**CHLRE_17g721300v5 (Uncharacterized protein) in Chlamydomonas reinhardtii**

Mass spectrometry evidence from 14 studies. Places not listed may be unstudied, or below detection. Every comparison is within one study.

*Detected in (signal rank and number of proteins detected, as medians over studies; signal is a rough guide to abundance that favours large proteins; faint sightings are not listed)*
* cultured cells	rank 670 of 2600 (11 studies, middle half 590 to 1000)

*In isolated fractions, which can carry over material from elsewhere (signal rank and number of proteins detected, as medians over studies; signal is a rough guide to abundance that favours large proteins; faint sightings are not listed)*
* cultured cells, thylakoid membranes	rank 110 of 1300 (1 study)
* cultured cells, thylakoids	rank 310 of 2200 (1 study)
* cultured cells, membranes	rank 440 of 1800 (1 study)